Eukaryotic translation initiation factor 3 subunit F (EIF3F) in Sus scrofa

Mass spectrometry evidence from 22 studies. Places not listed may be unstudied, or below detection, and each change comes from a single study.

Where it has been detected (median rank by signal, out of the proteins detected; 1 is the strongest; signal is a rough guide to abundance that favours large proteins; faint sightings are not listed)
- pancreas — rank 550 of 6000 (1 study)
- IPEC-J2 cells — rank 530 of 2000 (1 study)
- liver — rank 920 of 5600 (1 study)
- longissimus dorsi muscle — rank 1000 of 5100 (1 study)
- lung — rank 770 of 2800 (2 studies, 400 to 1100)
- pituitary gland — rank 1200 of 6400 (1 study)
- IPEC-J2 cells (Sus scrofa with Salmonella enterica) — rank 670 of 2100 (1 study)
- granulosa cells — rank 840 of 3100 (1 study)
- airway leukocytes — rank 780 of 2400 (1 study)
- jejunum (Sus scrofa domesticus with Porcine epidemic diarrhea virus) — rank 580 of 1300 (1 study)
- lung — rank 1100 of 4200 (2 studies, 810 to 1400)
- ileum — rank 990 of 3300 (1 study)
- skeletal muscle — rank 970 of 3000 (1 study)
- jejunum — rank 710 of 1300 (1 study)
- lung upper lobe — rank 1100 of 2900 (1 study)
- lung lower lobe — rank 1100 of 3200 (1 study)
- small intestine submucosa — rank 730 of 1300 (1 study)
- artery — rank 980 of 2100 (1 study)
- stomach pylorus — rank 1200 of 3000 (1 study)
- anterior pituitary cells — rank 1800 of 6400 (1 study)
- fermented sausage (Sus scrofa with Lactococcus lactis) — rank 1000 of 1900 (1 study)
- jejunum — rank 1400 of 3500 (1 study)
- heart left ventricle — rank 1400 of 3500 (1 study)
- endometrium — rank 1900 of 5100 (1 study)
- breast — rank 1300 of 2200 (1 study)
- duodenum — rank 1600 of 3500 (1 study)
- cerebral cortex — rank 2000 of 4600 (1 study)
- heart — rank 1500 of 2400 (1 study)
- distal colon — rank 1900 of 3200 (1 study)
- caudate nucleus — rank 2400 of 5100 (1 study)